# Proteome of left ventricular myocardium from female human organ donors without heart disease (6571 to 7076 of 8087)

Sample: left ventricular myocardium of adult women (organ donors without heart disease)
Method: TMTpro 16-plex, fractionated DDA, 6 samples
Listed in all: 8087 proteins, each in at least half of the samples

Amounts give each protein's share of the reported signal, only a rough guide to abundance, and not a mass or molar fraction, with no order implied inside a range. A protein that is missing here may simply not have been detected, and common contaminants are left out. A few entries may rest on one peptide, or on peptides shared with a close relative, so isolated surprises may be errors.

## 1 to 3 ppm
gene	protein_name
ABCD4	Lysosomal cobalamin transporter ABCD4
ABL2	Tyrosine-protein kinase ABL2
ABRAXAS1	BRCA1-A complex subunit Abraxas 1
ACKR3	Atypical chemokine receptor 3
ACVRL1	Activin receptor type-1-like
ADA2	Adenosine deaminase 2
ADAMDEC1	ADAM DEC1
ADAMTSL3	ADAMTS-like protein 3
ADAMTSL5	ADAMTS-like protein 5
AFF4	AF4/FMR2 family member 4
AGTRAP	Type-1 angiotensin II receptor-associated protein
AHDC1	Transcription factor Gibbin
AHR	Aryl hydrocarbon receptor
AKAP10	A-kinase anchor protein 10, mitochondrial
ALDOB	Fructose-bisphosphate aldolase B
ALPP	Alkaline phosphatase, placental type
AMPD3	AMP deaminase 3
ANAPC2	Anaphase-promoting complex subunit 2
ANKH	Mineralization regulator ANKH
ANKRD27	Ankyrin repeat domain-containing protein 27
ANKRD54	Ankyrin repeat domain-containing protein 54
AP3M2	AP-3 complex subunit mu-2
AP4S1	AP-4 complex subunit sigma-1
AP5M1	AP-5 complex subunit mu-1
AP5Z1	AP-5 complex subunit zeta-1
APTX	Aprataxin
ARID5A	AT-rich interactive domain-containing protein 5A
ARL14EP	ARL14 effector protein
ARNT	Aryl hydrocarbon receptor nuclear translocator
ARNTL	
ASB5	Ankyrin repeat and SOCS box protein 5
ASRGL1	Isoaspartyl peptidase/L-asparaginase
ATG13	Autophagy-related protein 13
ATP1A4	Sodium/potassium-transporting ATPase subunit alpha-4
ATP23	Mitochondrial inner membrane protease ATP23 homolog
ATP9B	Probable phospholipid-transporting ATPase IIB
AVL9	Late secretory pathway protein AVL9 homolog
B3GNT2	N-acetyllactosaminide beta-1,3-N-acetylglucosaminyltransferase 2
BAG4	BAG family molecular chaperone regulator 4
BAP18	
BBS2	BBSome complex member BBS2
BLOC1S1	Biogenesis of lysosome-related organelles complex 1 subunit 1
BNIP3L	BCL2/adenovirus E1B 19 kDa protein-interacting protein 3-like
BRD7	Bromodomain-containing protein 7
BRD9	Bromodomain-containing protein 9
BRI3	Membrane protein BRI3
BRMS1L	Breast cancer metastasis-suppressor 1-like protein
BYSL	Bystin
C12orf4	
C12orf60	Uncharacterized protein C12orf60
C14orf119	Uncharacterized protein C14orf119
C3orf18	Uncharacterized protein C3orf18
C5AR1	C5a anaphylatoxin chemotactic receptor 1
CA13	Carbonic anhydrase 13
CACFD1	Calcium channel flower homolog
CACTIN	Splicing factor Cactin
CALR3	Calreticulin-3
CAMK1D	Calcium/calmodulin-dependent protein kinase type 1D
CASKIN1	Caskin-1
CASP4	Caspase-4
CBLL1	E3 ubiquitin-protein ligase Hakai
CCDC28A	Coiled-coil domain-containing protein 28A
CCDC85B	Coiled-coil domain-containing protein 85B
CCDC97	Coiled-coil domain-containing protein 97
CCM2	Cerebral cavernous malformations 2 protein
CCNK	Cyclin-K
CD302	CD302 antigen
CD68	Macrosialin
CDC25B	M-phase inducer phosphatase 2
CDK7	Cyclin-dependent kinase 7
CDKAL1	Threonylcarbamoyladenosine tRNA methylthiotransferase
CDYL	Chromodomain Y-like protein
CEND1	Cell cycle exit and neuronal differentiation protein 1
CEP104	Centrosomal protein of 104 kDa
CEP192	Centrosomal protein of 192 kDa
CEP68	Centrosomal protein of 68 kDa
CFAP410	Cilia- and flagella-associated protein 410
CIR1	Corepressor interacting with RBPJ 1
CLASRP	CLK4-associating serine/arginine rich protein
CLTCL1	Clathrin heavy chain 2
CNIH4	Protein cornichon homolog 4
COL16A1	Collagen alpha-1(XVI) chain
COL21A1	Collagen alpha-1(XXI) chain
COLEC11	Collectin-11
CORO2B	Coronin-2B
CPLX2	Complexin-2
CPS1	Carbamoyl-phosphate synthase [ammonia], mitochondrial
CREG1	Protein CREG1
CROT	Peroxisomal carnitine O-octanoyltransferase
CSTF1	Cleavage stimulation factor subunit 1
CTDSPL2	CTD small phosphatase-like protein 2
CXXC1	CXXC-type zinc finger protein 1
CYB561D2	Transmembrane reductase CYB561D2
CYB5R2	NADH-cytochrome b5 reductase 2
CYP1A1	Cytochrome P450 1A1
CYTH2	Cytohesin-2
DCAF10	DDB1- and CUL4-associated factor 10
DCBLD2	Discoidin, CUB and LCCL domain-containing protein 2
DDX10	Probable ATP-dependent RNA helicase DDX10
DDX56	Probable ATP-dependent RNA helicase DDX56
DEFA3	Neutrophil defensin 3
DERPC	Decreased expression in renal and prostate cancer protein
DGCR8	Microprocessor complex subunit DGCR8
DHX8	ATP-dependent RNA helicase DHX8
DNAJB9	DnaJ homolog subfamily B member 9
DNAJC4	DnaJ homolog subfamily C member 4
DNAL1	Dynein axonemal light chain 1
DNASE1L1	Deoxyribonuclease-1-like 1
DOK2	Docking protein 2
DPH1	2-(3-amino-3-carboxypropyl)histidine synthase subunit 1
DPM3	Dolichol-phosphate mannosyltransferase subunit 3
DUSP14	Dual specificity protein phosphatase 14
DXO	Decapping and exoribonuclease protein
EAPP	E2F-associated phosphoprotein
EBAG9	Receptor-binding cancer antigen expressed on SiSo cells
ECD	Protein ecdysoneless homolog
EEF2K	Eukaryotic elongation factor 2 kinase
EHMT1	Histone-lysine N-methyltransferase EHMT1
EHMT2	Histone-lysine N-methyltransferase EHMT2
EIF4EBP1	Eukaryotic translation initiation factor 4E-binding protein 1
EIF5A2	Eukaryotic translation initiation factor 5A-2
ELP6	Elongator complex protein 6
EMCN	Endomucin
EPN3	Epsin-3
ERCC2	General transcription and DNA repair factor IIH helicase subunit XPD
EVI5L	EVI5-like protein
EYA4	Protein phosphatase EYA4
FAM107A	Actin-associated protein FAM107A
FAM107B	Protein FAM107B
FAM171A1	Protein FAM171A1
FAM3A	Protein FAM3A
FAT1	Protocadherin Fat 1
FBH1	F-box DNA helicase 1
FBXO4	F-box only protein 4
FBXW8	F-box/WD repeat-containing protein 8
FEM1A	Protein fem-1 homolog A
FHIP2B	FHF complex subunit HOOK-interacting protein 2B
FKBP1B	Peptidyl-prolyl cis-trans isomerase FKBP1B
FNIP1	Folliculin-interacting protein 1
FOXO3	Forkhead box protein O3
FRMD3	FERM domain-containing protein 3
FSD1L	FSD1-like protein
FZD1	Frizzled-1
FZD7	Frizzled-7
GANC	Neutral alpha-glucosidase C
GDAP2	Ganglioside-induced differentiation-associated protein 2
GFRA1	GDNF family receptor alpha-1
GFRA3	GDNF family receptor alpha-3
GJA5	Gap junction alpha-5 protein
GKAP1	G kinase-anchoring protein 1
GNAS	
GNPTG	N-acetylglucosamine-1-phosphotransferase subunit gamma
GOLM1	Golgi membrane protein 1
GPR155	Lysosomal cholesterol signaling protein
GPSM3	G-protein-signaling modulator 3
GRB10	Growth factor receptor-bound protein 10
GSTM5	Glutathione S-transferase Mu 5
GTF2A2	Transcription initiation factor IIA subunit 2
GTF2H1	General transcription factor IIH subunit 1
HACE1	E3 ubiquitin-protein ligase HACE1
HBZ	Hemoglobin subunit zeta
HCK	Tyrosine-protein kinase HCK
HDAC8	Histone deacetylase 8
HDAC9	Histone deacetylase 9
HEATR1	HEAT repeat-containing protein 1
HEATR6	HEAT repeat-containing protein 6
HELZ	Probable helicase with zinc finger domain
HERC3	Probable E3 ubiquitin-protein ligase HERC3
HERPUD1	Homocysteine-responsive endoplasmic reticulum-resident ubiquitin-like domain member 1 protein
HLCS	Biotin--protein ligase
HMOX1	Heme oxygenase 1
HOPX	Homeodomain-only protein
HTRA1	Serine protease HTRA1
ID1	DNA-binding protein inhibitor ID-1
IDI1	Isopentenyl-diphosphate Delta-isomerase 1
IFI27L2	Interferon alpha-inducible protein 27-like protein 2
IGHV1-2	Immunoglobulin heavy variable 1-2
IGHV1-24	Immunoglobulin heavy variable 1-24
IGHV3-38-3	Probable non-functional immunoglobulin heavy variable 3-38-3
IGKV1D-16	Immunoglobulin kappa variable 1D-16
IGKV2D-29	Immunoglobulin kappa variable 2D-29
IGLC7	Immunoglobulin lambda constant 7
IGLV10-54	Immunoglobulin lambda variable 10-54
IL1RAP	Interleukin-1 receptor accessory protein
ILRUN	Protein ILRUN
INIP	SOSS complex subunit C
INO80E	INO80 complex subunit E
INPP5F	Phosphatidylinositide phosphatase SAC2
INTS10	Integrator complex subunit 10
INTS8	Integrator complex subunit 8
INTS9	Integrator complex subunit 9
IPO8	Importin-8
IRAK4	Interleukin-1 receptor-associated kinase 4
ISG20	Interferon-stimulated gene 20 kDa protein
ITGA2B	Integrin alpha-IIb
JTB	Protein JTB
KANSL3	KAT8 regulatory NSL complex subunit 3
KATNA1	Katanin p60 ATPase-containing subunit A1
KATNBL1	KATNB1-like protein 1
KCNH2	Voltage-gated inwardly rectifying potassium channel KCNH2
KCNJ2	Inward rectifier potassium channel 2
KCNK2	Potassium channel subfamily K member 2
KCNQ1	Potassium voltage-gated channel subfamily KQT member 1
KIAA0513	Uncharacterized protein KIAA0513
KIAA2012	Uncharacterized protein KIAA2012
KIF5C	Kinesin heavy chain isoform 5C
KLHL26	Kelch-like protein 26
KLHL7	Kelch-like protein 7
KNL1	Outer kinetochore KNL1 complex subunit KNL1
KRT19	Keratin, type I cytoskeletal 19
LENG8	Leukocyte receptor cluster member 8
LHFPL6	LHFPL tetraspan subfamily member 6 protein
LIAT1	Protein LIAT1
LMX1B	LIM homeobox transcription factor 1-beta
LPAR1	Lysophosphatidic acid receptor 1
LRATD2	Protein LRATD2
LRCH1	Leucine-rich repeat and calponin homology domain-containing protein 1
LRP10	Low-density lipoprotein receptor-related protein 10
LRP4	Low-density lipoprotein receptor-related protein 4
LRRC1	Leucine-rich repeat-containing protein 1
LRRC41	Leucine-rich repeat-containing protein 41
LRRN4CL	LRRN4 C-terminal-like protein
LSMEM2	Leucine-rich single-pass membrane protein 2
LTBR	Tumor necrosis factor receptor superfamily member 3
LZTR1	Leucine-zipper-like transcriptional regulator 1
LZTS2	Leucine zipper putative tumor suppressor 2
MALT1	Mucosa-associated lymphoid tissue lymphoma translocation protein 1
MAN1A2	Mannosyl-oligosaccharide 1,2-alpha-mannosidase IB
MAP3K2	Mitogen-activated protein kinase kinase kinase 2
MAPK7	Mitogen-activated protein kinase 7
MB21D2	Nucleotidyltransferase MB21D2
MBTPS2	Membrane-bound transcription factor site-2 protease
MCM5	DNA replication licensing factor MCM5
MCOLN1	Mucolipin-1
MED10	Mediator of RNA polymerase II transcription subunit 10
MED11	Mediator of RNA polymerase II transcription subunit 11
MED12	Mediator of RNA polymerase II transcription subunit 12
MED4	Mediator of RNA polymerase II transcription subunit 4
MEGF8	Multiple epidermal growth factor-like domains protein 8
METTL1	tRNA (guanine-N(7)-)-methyltransferase
METTL5	rRNA N(6)-adenosine-methyltransferase METTL5
METTL9	Protein-L-histidine N-pros-methyltransferase
MFSD5	Molybdate-anion transporter
MGARP	Protein MGARP
MGAT5	Alpha-1,6-mannosylglycoprotein 6-beta-N-acetylglucosaminyltransferase A
MLF1	Myeloid leukemia factor 1
MLH1	DNA mismatch repair protein Mlh1
MLKL	Mixed lineage kinase domain-like protein
MLLT1	Protein ENL
MMP15	Matrix metalloproteinase-15
MMP8	Neutrophil collagenase
MON1B	Vacuolar fusion protein MON1 homolog B
MRS2	Magnesium transporter MRS2 homolog, mitochondrial
MSH3	DNA mismatch repair protein Msh3
MSRB1	Methionine-R-sulfoxide reductase B1
MT1X	Metallothionein-1X
MTHFD1L	Monofunctional C1-tetrahydrofolate synthase, mitochondrial
MUC2	Mucin-2
MYL10	Myosin regulatory light chain 10
MYO1F	Unconventional myosin-If
MYO9A	Unconventional myosin-IXa
MYT1L	Myelin transcription factor 1-like protein
NAB1	NGFI-A-binding protein 1
NACC1	Nucleus accumbens-associated protein 1
NAF1	H/ACA ribonucleoprotein complex non-core subunit NAF1
NAT1	Arylamine N-acetyltransferase 1
NCALD	Neurocalcin-delta
NCKAP5L	Nck-associated protein 5-like
NCS1	Neuronal calcium sensor 1
NDC1	Nucleoporin NDC1
NDOR1	NADPH-dependent diflavin oxidoreductase 1
NECTIN3	Nectin-3
NEURL4	Neuralized-like protein 4
NFKBIE	NF-kappa-B inhibitor epsilon
NHLRC3	NHL repeat-containing protein 3
NINJ2	Ninjurin-2
NKIRAS1	NF-kappa-B inhibitor-interacting Ras-like protein 1
NOL11	Nucleolar protein 11
NPM3	Nucleoplasmin-3
NPRL2	GATOR1 complex protein NPRL2
NRAC	Nutritionally-regulated adipose and cardiac enriched protein homolog
NRDE2	Nuclear exosome regulator NRDE2
NRF1	Nuclear respiratory factor 1
NRGN	Neurogranin
NRM	Nurim
NSD1	Histone-lysine N-methyltransferase, H3 lysine-36 specific
NUDT18	8-oxo-dGDP phosphatase NUDT18
ORC5	Origin recognition complex subunit 5
OSBPL10	Oxysterol-binding protein-related protein 10
P2RX7	P2X purinoceptor 7
PAAF1	Proteasomal ATPase-associated factor 1
PABIR1	PPP2R1A-PPP2R2A-interacting phosphatase regulator 1
PAN2	PAN2-PAN3 deadenylation complex catalytic subunit PAN2
PANK2	Pantothenate kinase 2, mitochondrial
PAQR9	Membrane progestin receptor epsilon
PBLD	Phenazine biosynthesis-like domain-containing protein
PCF11	Pre-mRNA cleavage complex 2 protein Pcf11
PDCD2	Programmed cell death protein 2
PDE3B	cGMP-inhibited 3',5'-cyclic phosphodiesterase 3B
PDGFRA	Platelet-derived growth factor receptor alpha
PEDS1	Plasmanylethanolamine desaturase 1
PET117	Protein PET117 homolog, mitochondrial
PEX16	Peroxisomal membrane protein PEX16
PGPEP1	Pyroglutamyl-peptidase 1
PHAF1	Phagosome assembly factor 1
PHF8	Histone lysine demethylase PHF8
PIGN	GPI ethanolamine phosphate transferase 1
PIGR	Polymeric immunoglobulin receptor
PIK3IP1	Phosphoinositide-3-kinase-interacting protein 1
PKN3	Serine/threonine-protein kinase N3
PLA2G12A	Group XIIA secretory phospholipase A2
PLAAT3	Phospholipase A and acyltransferase 3
PLEKHB2	Pleckstrin homology domain-containing family B member 2
PLPP6	Polyisoprenoid diphosphate/phosphate phosphohydrolase PLPP6
PNPLA7	Patatin-like phospholipase domain-containing protein 7
POLR1G	DNA-directed RNA polymerase I subunit RPA34
POLR3D	DNA-directed RNA polymerase III subunit RPC4
POMGNT2	Protein O-linked-mannose beta-1,4-N-acetylglucosaminyltransferase 2
PPAN	Suppressor of SWI4 1 homolog
PPFIA4	Liprin-alpha-4
PPM1J	Protein phosphatase 1J
PPP1R10	Serine/threonine-protein phosphatase 1 regulatory subunit 10
PPP1R37	Protein phosphatase 1 regulatory subunit 37
PRG2	Bone marrow proteoglycan
PRKRIP1	PRKR-interacting protein 1
PRPF38A	Pre-mRNA-splicing factor 38A
PSTPIP2	Proline-serine-threonine phosphatase-interacting protein 2
PTDSS2	Phosphatidylserine synthase 2
PTPN4	Tyrosine-protein phosphatase non-receptor type 4
PTPN9	Tyrosine-protein phosphatase non-receptor type 9
PUM2	Pumilio homolog 2
PWP2	Periodic tryptophan protein 2 homolog
PXK	PX domain-containing protein kinase-like protein
R3HCC1L	Coiled-coil domain-containing protein R3HCC1L
RAB20	Ras-related protein Rab-20
RAB42	Ras-related protein Rab-42
RABEPK	Rab9 effector protein with kelch motifs
RAI1	Retinoic acid-induced protein 1
RAPGEF1	Rap guanine nucleotide exchange factor 1
RAPGEF6	Rap guanine nucleotide exchange factor 6
RAVER1	Ribonucleoprotein PTB-binding 1
RBM34	RNA-binding protein 34
RBM5	RNA-binding protein 5
RBMS3	RNA-binding motif, single-stranded-interacting protein 3
RCAN1	Calcipressin-1
RCBTB2	RCC1 and BTB domain-containing protein 2
REL	Proto-oncogene c-Rel
REM1	GTP-binding protein REM 1
REPS2	RalBP1-associated Eps domain-containing protein 2
RETREG3	Reticulophagy regulator 3
RFC1	Replication factor C subunit 1
RFC3	Replication factor C subunit 3
RFT1	Man(5)GlcNAc(2)-PP-dolichol translocation protein RFT1
RGS10	Regulator of G-protein signaling 10
RHOF	Rho-related GTP-binding protein RhoF
RIN3	Ras and Rab interactor 3
RMND5A	E3 ubiquitin-protein transferase RMND5A
RNF11	RING finger protein 11
RNF41	E3 ubiquitin-protein ligase NRDP1
RPL7L1	Ribosomal protein uL30-like
RPP25L	Ribonuclease P protein subunit p25-like protein
RPUSD3	Mitochondrial mRNA pseudouridine synthase RPUSD3
RRN3	RNA polymerase I-specific transcription initiation factor RRN3
RSAD1	Radical S-adenosyl methionine domain-containing protein 1, mitochondrial
RSF1	Remodeling and spacing factor 1
RXRA	Retinoic acid receptor RXR-alpha
RXRB	Retinoic acid receptor RXR-beta
SAMD1	Sterile alpha motif domain-containing protein 1
SAMD9L	Sterile alpha motif domain-containing protein 9-like
SAP130	Histone deacetylase complex subunit SAP130
SAP30BP	SAP30-binding protein
SCARA5	Scavenger receptor class A member 5
SDCCAG8	Serologically defined colon cancer antigen 8
SDHAF1	Succinate dehydrogenase assembly factor 1, mitochondrial
SECISBP2L	Selenocysteine insertion sequence-binding protein 2-like
SELL	L-selectin
SELPLG	P-selectin glycoprotein ligand 1
SEMA5A	Semaphorin-5A
SEPTIN1	Septin-1
SERINC5	Serine incorporator 5
SETD1A	Histone-lysine N-methyltransferase SETD1A
SETX	Probable helicase senataxin
SHE	SH2 domain-containing adapter protein E
SIAH2	E3 ubiquitin-protein ligase SIAH2
SIGLEC1	Sialoadhesin
SIGMAR1	Sigma non-opioid intracellular receptor 1
SIK2	Serine/threonine-protein kinase SIK2
SIKE1	Suppressor of IKBKE 1
SLC12A6	Solute carrier family 12 member 6
SLC17A5	Sialin
SLC25A14	Brain mitochondrial carrier protein 1
SLC30A3	Probable proton-coupled zinc antiporter SLC30A3
SLC41A1	Solute carrier family 41 member 1
SLC43A2	Large neutral amino acids transporter small subunit 4
SLC43A3	Equilibrative nucleobase transporter 1
SLC49A4	Solute carrier family 49 member 4
SLC4A4	Electrogenic sodium bicarbonate cotransporter 1
SLC7A5	Large neutral amino acids transporter small subunit 1
SLC9A9	Sodium/hydrogen exchanger 9
SLCO3A1	Solute carrier organic anion transporter family member 3A1
SMCO1	Single-pass membrane and coiled-coil domain-containing protein 1
SMG7	Nonsense-mediated mRNA decay factor SMG7
SMIM13	Small integral membrane protein 13
SMUG1	Single-strand selective monofunctional uracil DNA glycosylase
SMYD3	Histone-lysine N-methyltransferase SMYD3
SNAPIN	SNARE-associated protein Snapin
SNRK	SNF-related serine/threonine-protein kinase
SPIN1	Spindlin-1
SPNS1	Protein spinster homolog 1
SRBD1	S1 RNA-binding domain-containing protein 1
SRCAP	Helicase SRCAP
SRPK3	SRSF protein kinase 3
SRPX2	Sushi repeat-containing protein SRPX2
SS18	Protein SSXT
ST8SIA1	Alpha-N-acetylneuraminide alpha-2,8-sialyltransferase
STEEP1	STING ER exit protein
STRADA	STE20-related kinase adapter protein alpha
STRBP	Spermatid perinuclear RNA-binding protein
STXBP5	Syntaxin-binding protein 5
SULF1	Extracellular sulfatase Sulf-1
SURF6	Surfeit locus protein 6
SYP	Synaptophysin
SYT1	Synaptotagmin-1
TAB3	TGF-beta-activated kinase 1 and MAP3K7-binding protein 3
TAF6L	TAF6-like RNA polymerase II p300/CBP-associated factor-associated factor 65 kDa subunit 6L
TANC2	Protein TANC2
TBC1D10A	TBC1 domain family member 10A
TBC1D22B	TBC1 domain family member 22B
TBC1D25	TBC1 domain family member 25
TBX18	T-box transcription factor TBX18
TCAF1	TRPM8 channel-associated factor 1
TCP11L1	T-complex protein 11-like protein 1
TCTN3	Tectonic-3
TEP1	Telomerase protein component 1
TFE3	Transcription factor E3
THOC6	THO complex subunit 6
TIMM17A	Mitochondrial import inner membrane translocase subunit Tim17-A
TLCD4	TLC domain-containing protein 4
TLE3	Transducin-like enhancer protein 3
TLE5	TLE family member 5
TMEM120B	Transmembrane protein 120B
TMEM129	E3 ubiquitin-protein ligase TM129
TMEM134	Transmembrane protein 134
TMEM161A	Transmembrane protein 161A
TMEM168	Transmembrane protein 168
TMEM40	Transmembrane protein 40
TMEM41A	Transmembrane protein 41A
TMEM68	DGAT1/2-independent enzyme synthesizing storage lipids
TOX4	TOX high mobility group box family member 4
TSEN15	tRNA-splicing endonuclease subunit Sen15
TSPAN15	Tetraspanin-15
TSPAN3	Tetraspanin-3
TSPAN7	Tetraspanin-7
TSPAN8	Tetraspanin-8
TTC21B	Tetratricopeptide repeat protein 21B
TTC9	Tetratricopeptide repeat protein 9A
TTLL2	Probable tubulin polyglutamylase TTLL2
TTYH3	Protein tweety homolog 3
TUBB1	Tubulin beta-1 chain
TUBG2	Tubulin gamma-2 chain
TUBGCP5	Gamma-tubulin complex component 5
TUBGCP6	Gamma-tubulin complex component 6
TUT4	Terminal uridylyltransferase 4
TWSG1	Twisted gastrulation protein homolog 1
U2AF1	Splicing factor U2AF 35 kDa subunit
UBE2J1	Ubiquitin-conjugating enzyme E2 J1
UBE2Q2	Ubiquitin-conjugating enzyme E2 Q2
UBIAD1	UbiA prenyltransferase domain-containing protein 1
UHRF2	E3 ubiquitin-protein ligase UHRF2
UNC13D	Protein unc-13 homolog D
UPF3B	Regulator of nonsense transcripts 3B
USF1	Upstream stimulatory factor 1
USF2	Upstream stimulatory factor 2
USP12	Ubiquitin carboxyl-terminal hydrolase 12
USP20	Ubiquitin carboxyl-terminal hydrolase 20
USP33	Ubiquitin carboxyl-terminal hydrolase 33
USP53	Ubiquitin carboxyl-terminal hydrolase 53
VCAM1	Vascular cell adhesion protein 1
VEZF1	Vascular endothelial zinc finger 1
VGLL4	Transcription cofactor vestigial-like protein 4
VIRMA	Protein virilizer homolog
VNN1	Pantetheinase
VPS9D1	VPS9 domain-containing protein 1
WAPL	Wings apart-like protein homolog
WAS	Actin nucleation-promoting factor WAS
WDR11	WD repeat-containing protein 11
WDR12	Ribosome biogenesis protein WDR12
WDR20	WD repeat-containing protein 20
WDR75	WD repeat-containing protein 75
WEE1	Wee1-like protein kinase
YIF1B	Protein YIF1B
ZBED1	E3 SUMO-protein ligase ZBED1
ZBED8	
ZCRB1	Zinc finger CCHC-type and RNA-binding motif-containing protein 1
ZDHHC4	Palmitoyltransferase ZDHHC4
ZFAND2B	AN1-type zinc finger protein 2B
ZFYVE27	Protrudin
ZNF148	Zinc finger protein 148
ZNF451	E3 SUMO-protein ligase ZNF451
ZNF512B	Zinc finger protein 512B
ZNF524	Zinc finger protein 524
ZNF706	Zinc finger protein 706
ZNF787	Zinc finger protein 787
ZNHIT3	Zinc finger HIT domain-containing protein 3
ZRANB1	Ubiquitin thioesterase ZRANB1
ZZZ3	ZZ-type zinc finger-containing protein 3